# St8sia1 (Alpha-N-acetylneuraminide alpha-2,8-sialyltransferase) in Mus musculus [Q64687]

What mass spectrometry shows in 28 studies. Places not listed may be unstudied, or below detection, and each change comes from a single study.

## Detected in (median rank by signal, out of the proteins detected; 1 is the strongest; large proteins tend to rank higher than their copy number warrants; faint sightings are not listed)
cerebrospinal fluid | rank 1000 of 1900 (2 studies, 840 to 1100)
spinal cord stem cell cultures | rank 2800 of 7700 (1 study)
induced regulatory T cells | rank 2400 of 3800 (1 study)
neuroblastoma tumor | rank 3700 of 8200 (2 studies, 3400 to 4000)
pancreatic islets | rank 3700 of 8400 (3 studies, 3400 to 5400)
kidney tubules | rank 3200 of 6100 (2 studies, 3000 to 3400)
kidney | rank 3900 of 6700 (7 studies, 2500 to 7100)
Th17 cells | rank 4000 of 6000 (1 study)
CD8 T cells | rank 4600 of 6800 (2 studies, 4500 to 4600)
cortical neurons | rank 5700 of 8600 (1 study)

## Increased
cerebrospinal fluid of 3-month-old C57BL/6J mice | pexidartinib (PLX3397) microglia depletion vs untreated control | 1.6x (n=9)
kidney of C57BL/6J mice | 4 weeks vs 1 week of age | quantified only in 4 weeks (n=10)
murine T cells | hypoxia vs normoxia, wild type | 2x (n=4)
24 h urine collections from adult LRP2(fl/fl);apoE-Cre mice | proximal tubule megalin deletion vs Cre-negative control, before cardiac arrest and CPR | 15x (n=2)

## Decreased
primary CD4+ T cells from mice transduced with a Foxk1 vector vs primary CD4+ T cells from mice transduced with an empty vector | FOXK1 overexpression vs empty vector, both activated with CD3/CD28 for 24 h | 1.8x (n=4)
primary CD4+ T cells from mice transduced with a Foxk1 vector vs primary CD4+ T cells from mice transduced with an empty vector | FOXK1 overexpression vs empty vector, both activated with CD3/CD28 for 48 h | 3.1x (n=4)
primary CD4+ T cells from mice transduced with an empty vector | CD3/CD28 activation for 48 h vs non-stimulated, empty vector | 2.3x (n=4)
mouse CD8 T cells activated and expanded in culture for 8 days | Dot1l knockout vs wild type | 3.2x (n=4)
mouse CD8 T cells activated and expanded in culture for 8 days | SGC-0946 vs DMSO | 3.8x (n=4)
CD8+ T cells from wild-type mice | CD3/CD28 stimulation for 48 h vs not stimulated, Foxk1 knockout | 2.2x (n=4)
kidney of male mice | ischemia-reperfusion injury vs sham, both on control diet | 1.5x (n=3)